Homo sapiens MEF2C, Myocyte-specific enhancer factor 2C [Q06413]

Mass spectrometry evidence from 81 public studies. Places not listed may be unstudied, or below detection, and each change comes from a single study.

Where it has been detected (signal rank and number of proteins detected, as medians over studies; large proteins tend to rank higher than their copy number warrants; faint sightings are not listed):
SEM cells [#1700 of 8100 (1 study)]
OPM-2 cells [#1700 of 8100 (1 study)]
AMO-1 cells [#1500 of 5300 (1 study)]
MM.1S cells [#1600 of 5400 (7 studies, 1400 to 3800)]
cardiac organoids [#2300 of 6600 (1 study)]
Kasumi-1 cells [#1900 of 4200 (1 study)]
bone marrow plasma cells [#2100 of 4900 (2 studies, 1700 to 2600)]
chronic lymphocytic leukemia cells [#1900 of 4000 (2 studies, 1900 to 2000)]
RS4;11 cells [#2800 of 5800 (1 study)]
HMy2.C1R cells [#3200 of 7700 (1 study)]
AML cells [#2700 of 5700 (1 study)]
THP-1 cells (Homo sapiens with Semliki Forest virus) [#2800 of 4900 (1 study)]
HEL cells [#3000 of 5500 (1 study)]
NCI-H929 cells [#3700 of 8500 (1 study)]
LP-1 cells [#3800 of 8100 (1 study)]
MEG-01 cells [#3600 of 7300 (2 studies, 3500 to 3700)]
THP-1 cells [#3200 of 5500 (6 studies, 1600 to 4100)]
A2780 cells [#3700 of 7300 (1 study)]
iPSC-derived microglia [#3600 of 6700 (2 studies, 2500 to 4700)]
acute myeloid leukemia cells [#2900 of 4300 (1 study)]
THP-1 macrophages [#3300 of 5100 (2 studies, 3200 to 3400)]
RC-K8 cells [#4100 of 7800 (1 study)]
JJN-3 cells [#4400 of 8400 (1 study)]
MEL202 R625G-DEG cells [#4200 of 7900 (1 study)]
KMS-34 cells [#3200 of 4700 (1 study)]
articular chondrocytes [#4100 of 7200 (1 study)]
iPSC-derived macrophages [#3500 of 5300 (1 study)]
cortical organoids [#3800 of 6100 (1 study)]
OCI-AML2 cells [#3800 of 6100 (1 study)]
U937 cells [#4200 of 7300 (1 study)]
KBM-7 cells [#4500 of 7500 (1 study)]
microglia [#4400 of 7200 (1 study)]
K562 cells [#4700 of 7700 (5 studies, 3700 to 5100)]
iPSC-derived cardiac cells [#4500 of 6800 (1 study)]
EA.hy926 cells [#4900 of 7900 (2 studies, 3600 to 6100)]
NALM-6 cells [#5100 of 8100 (1 study)]
Ewing sarcoma cells [#5000 of 7300 (1 study)]
melanoma cells [#5100 of 7400 (1 study)]
HCT116 cells [#6200 of 11000 (1 study)]
MD55A3 cells [#5300 of 7700 (1 study)]
HAP1 cells [#5600 of 8500 (2 studies, 4800 to 6500)]
lymphoma cell lines [#6000 of 9100 (1 study)]
Flp-In T-REx 293 cells [#5700 of 8300 (1 study)]
HEK293 cells [#5900 of 8700 (1 study)]
MDA-MB-468 cells [#7100 of 11000 (1 study)]
LS180 cells [#7500 of 11000 (1 study)]

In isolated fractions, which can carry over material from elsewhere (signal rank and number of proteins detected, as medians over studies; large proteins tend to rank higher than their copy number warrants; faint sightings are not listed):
BLaER1 cells, chromatin [#1200 of 4800 (1 study)]

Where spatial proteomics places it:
nucleus [NCI-H1975 cells]

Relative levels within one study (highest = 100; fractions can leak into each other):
haematopoietic and lymphoid cancer cell lines 100, bone cancer cell lines 11, central nervous system cancer cell lines 11, prostate cancer cell lines 7, down to biliary tract cancer cell lines 3
KOPN-8 cells cell surface 100, SEM cells cell surface 64, BEL-1 cells cell surface 57, RS4;11 cells cell surface 38, down to EBV B lymphoblastoid cells cell surface 33
RS4;11 cells 100, OCI-AML2 cells 47, SET-2 cells 30, MOLM-13 cells 30, down to SKM-1 cells 6
697 cells 100, SEM cells 88, COG-LL-402h cells 74, COG-LL-319h cells 72, down to ALL-SIL cells 12
NOMO-1 cells 100, MOLM-16 cells 51, K562 cells 33

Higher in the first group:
development group (neonates and infants) vs children and adults — brain microvessels isolated from post-mortem human cortex — 6.5x (n=10)
cortical organoids (IDMA medium) vs undifferentiated iPSCs — 10-week cortical organoids differentiated from human induced pluripotent stem cells vs human induced pluripotent stem cells (UCLiOO017-A-1 line) — quantified only in IDMA organoid (n=3)
day 3 of neuronal differentiation vs undifferentiated iPSCs — human KOLF2.1J iPSCs differentiated into neurons in culture — 4.4x (n=5)
day 7 of neuronal differentiation vs undifferentiated iPSCs — human KOLF2.1J iPSCs differentiated into neurons in culture — 1.6x (n=5)
day 10 of neuronal differentiation vs undifferentiated iPSCs — human KOLF2.1J iPSCs differentiated into neurons in culture — 1.7x (n=5)
differentiation day 2 (48 h) vs proliferating myoblasts (day -1) — immortalized human KM155C25 skeletal muscle satellite cells — 2.7x (n=3)
differentiation day 3 (72 h) vs proliferating myoblasts (day -1) — immortalized human KM155C25 skeletal muscle satellite cells — 3.4x (n=3)
differentiation day 4 (96 h) vs proliferating myoblasts (day -1) — immortalized human KM155C25 skeletal muscle satellite cells — 3.3x (n=3)
IGF1 supplementation vs none, day 3 of differentiation — primary human myotubes differentiated in culture from skeletal muscle myoblasts in serum-free medium — 2.1x (n=4)
IGF1 supplementation vs none, day 5 of differentiation — primary human myotubes differentiated in culture from skeletal muscle myoblasts in serum-free medium — 1.6x (n=4)
IGF1 supplementation vs none, day 9 of differentiation — primary human myotubes differentiated in culture from skeletal muscle myoblasts in serum-free medium — 2.3x (n=4)
day 10 vs day 1 of differentiation, without IGF1 — primary human myotubes differentiated in culture from skeletal muscle myoblasts in serum-free medium — 2.8x (n=4)
day 10 vs day 1 of differentiation, with IGF1 — primary human myotubes differentiated in culture from skeletal muscle myoblasts in serum-free medium — 2.3x (n=4)
Semliki Forest virus infection vs mock — human THP-1 cells — 1.7x (n=4)
prostratin vs untreated — human U1 promonocytic cells latently infected with HIV-1 — 1.4x (n=3)
prostratin vs untreated — human U937 promonocytic cells — 1.6x (n=3)

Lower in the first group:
EBV infection (14 days) vs uninfected — primary B cells isolated from human peripheral blood and cultured — 1.3x (n=3)
EBV infection (28 days) vs uninfected — primary B cells isolated from human peripheral blood and cultured — 1.4x (n=3)
24 h after induction vs uninduced, both DMSO vehicle — chromatin fraction of human BLaER1 cells — 2.6x (n=3)
ML-792 (SUMOi) vs DMSO, 24 h after induction — chromatin fraction of human BLaER1 cells — 2.2x (n=3)
day 60 vs day 5 of maturation, cTnC D65A mutant — human iPSC-derived cardiomyocytes — 10x (n=3)
LPS (24 h) vs unstimulated — human iPSC-derived macrophages (KOLF2 line) differentiated in culture — 2.5x (n=3)
day 5 vs day 3 of doxycycline-induced NGN3 differentiation — human NGN3-inducible iPSC-derived neurons (NGN3m line) differentiated in culture — quantified only in Day 3 (n=3)
imatinib-resistant ImR vs parental K562, both drug-free — human K562 chronic myeloid leukemia cells and their imatinib-resistant derivative ImR — 2.1x (n=4)
classical Hodgkin lymphoma cells vs small lymphocytic lymphoma cells — laser-microdissected cells from FFPE lymph node tissue of a patient with composite lymphoma — 2.5x (n=4, technical repeats)
doxycycline-induced CDS2 knockout vs DMSO vehicle — human OMM2.5 uveal melanoma cells expressing Cas9 with a doxycycline-inducible CDS2 sgRNA — 1.5x (n=3)
CTCF degradation by IAA (24 h) vs untreated — human SEM B-cell acute lymphoblastic leukemia cells carrying an auxin-inducible degron on CTCF — 1.3x (n=3)
MVA infection (12 h) vs mock-infected (12 h) — PMA-differentiated human THP-1 macrophages — 1.7x (n=2)
MVA infection with cytosine arabinoside (12 h) vs mock-infected (12 h) — PMA-differentiated human THP-1 macrophages — 1.7x (n=2)
PMA-differentiated M0 macrophages vs undifferentiated THP-1 monocytes — PMA-differentiated human THP-1 macrophages vs human THP-1 cells — 1.8x (n=3)

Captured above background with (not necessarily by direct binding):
GlcNAz labeling vs no GlcNAz — GlcNAz click-chemistry pull-downs from human HEK293T cells — 14x (n=3)

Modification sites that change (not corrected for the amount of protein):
K463 acetylation (Q06413): KANSL2 knockout vs wild type — human JJN3 multiple myeloma cells — 1.3x higher (n=4)
S222 phosphorylation (Q06413): 10% serum (10 min) vs untreated — human cardiac myocytes (HCM) in culture — 1.8x lower (n=4)
S222 phosphorylation (Q06413): MRTX1257 (72 h) vs DMSO — human NCI-H358 lung cancer cells — 1.5x higher (n=4)
S222 phosphorylation (Q06413): 10% serum (10 min) vs untreated — human HaCaT cells — 1.6x lower (n=4)
S222 phosphorylation (Q06413): 10% serum (10 min) vs untreated — human ML-1 cells — 2.2x lower (n=4)
S222 phosphorylation (Q06413): DYRK1B-SFB overexpression (doxycycline, 36 h) vs DYRK1B control line — human RPE1 epithelial cells — 1.9x higher (n=2)
S222 phosphorylation (Q06413): 1 µM L41 (72 h) vs untreated — human U251 glioblastoma cells — 3x higher (n=4)
S222 phosphorylation (Q06413): 10 µM L41 (72 h) vs untreated — human U251 glioblastoma cells — 4.8x higher (n=4)
S222 phosphorylation (Q06413): 1 µM ALGERNON (72 h) vs untreated — human U251 glioblastoma cells — 1.9x higher (n=4)
S228 phosphorylation (Q06413): 10% serum (10 min) vs untreated — human cardiac myocytes (HCM) in culture — 26x higher (n=4)
S228 phosphorylation (Q06413): 10% serum (10 min) vs untreated — human ML-1 cells — 3.5x higher (n=4)
S228 phosphorylation (Q06413): lipid-tethered Siglec-9 glycopolypeptide vs vehicle, both with LPS for 5 min — CMAS knockout THP-1 macrophages stimulated with LPS — 1.6x higher (n=3)
S240 phosphorylation (Q06413): 10% serum (10 min) vs untreated — human ML-1 cells — 2.5x lower (n=4)
S240 phosphorylation (Q06413): 1 µM L41 (72 h) vs untreated — human U251 glioblastoma cells — 3.3x higher (n=4)
S240 phosphorylation (Q06413): 10 µM L41 (72 h) vs untreated — human U251 glioblastoma cells — 4.2x higher (n=4)
S396 phosphorylation (Q06413): MRTX1257 (24 h) vs DMSO — human NCI-H358 lung cancer cells — 1.5x higher (n=4)
S468 phosphorylation (Q06413): 10% serum (10 min) vs untreated — human DLD-1 cells — 2.6x higher (n=4)
T404 phosphorylation (Q06413): 30 min anti-IgM stimulation vs unstimulated, both with DMSO solvent — human BL-2 Burkitt lymphoma cells — 1.4x lower (n=2)